== POF1B, POF1B actin binding protein in Sus scrofa ==

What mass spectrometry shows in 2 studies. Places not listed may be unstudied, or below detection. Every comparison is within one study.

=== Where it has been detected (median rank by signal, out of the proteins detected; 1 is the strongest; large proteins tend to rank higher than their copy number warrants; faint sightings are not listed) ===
duodenum: no. 700 of 3500 (1 study)
proximal colon: no. 730 of 3500 (1 study)
stomach fundus: no. 640 of 2400 (1 study)
stomach pylorus: no. 730 of 3000 (1 study)
ileum: no. 790 of 3300 (1 study)
cecum: no. 860 of 3500 (1 study)
jejunum: no. 1500 of 3500 (1 study)
pancreatic ductal organoids: no. 5100 of 8300 (1 study)